Small molecules in Salmonella enterica cells grown in MOPS-glucose minimal medium (negative-mode LC-MS)

Salmonella enterica was grown overnight in LB broth, diluted into MOPS-glucose minimal medium and grown aerobically at 37 °C for 4 h, then pelleted and extracted with cold methanol, acetonitrile and water. Extracts were analysed by reversed-phase LC-MS in negative ion mode, which suits organic acids, nucleotides, sugar phosphates and free fatty acids. These cells are the untreated baseline for an oxidative-stress experiment.

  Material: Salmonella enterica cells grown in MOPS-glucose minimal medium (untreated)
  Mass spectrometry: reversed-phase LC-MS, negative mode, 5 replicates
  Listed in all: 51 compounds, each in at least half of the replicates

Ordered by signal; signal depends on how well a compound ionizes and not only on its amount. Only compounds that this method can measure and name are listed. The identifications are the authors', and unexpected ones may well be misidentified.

metabolite	seen_in
FA 16:0	5/5
FA 18:1	5/5
Glutamic acid	5/5
Sugar alcohol	5/5
Succinic acid	5/5
Lactic acid	5/5
FA 4:0	5/5
UDP	5/5
Uracil	5/5
FA 16:1	5/5
2-Oxoglutaric acid	5/5
FA 14:0	5/5
Malic acid	5/5
FA 18:2	5/5
NAD+	5/5
UDP-glucose	5/5
Guanine	5/5
FA 12:0	5/5
CTP	5/5
Glucose	5/5
FA 9:0	5/5
AMP	5/5
Glycerol 3-phosphate	5/5
FA 10:0	5/5
2-Hydroxyglutaric acid	5/5
FA 14:1	5/5
Phosphate	5/5
Pantetheine	5/5
4-Acetamidobutanoic acid	5/5
Maltose or Sucrose	5/5
Hexose phosphate	5/5
UMP	5/5
Pantothenic acid	5/5
Rhamnose	5/5
Pentose	5/5
dAMP	5/5
Pyruvic acid	5/5
Fumaric acid	5/5
UDP-N-acetylglucosamine	5/5
FA 5:0	5/5
Citric acid	5/5
NADH	5/5
Guanosine	5/5
Histidine	5/5
Phosphoenolpyruvic acid	5/5
IMP	5/5
dTMP	5/5
Thymine	5/5
Pantetheine 4'-phosphate	5/5
Arabitol or Xylitol or Ribitol	4/5
CMP	5/5

Palmitic acid, a main fatty acid of Salmonella membranes, heads the list, though free fatty acids can also come partly from solvents and plasticware. Glutamate, the dominant intracellular anion in enteric bacteria, ranks high alongside TCA-cycle acids such as succinate, malate and 2-oxoglutarate. Peak areas are not directly comparable between compounds.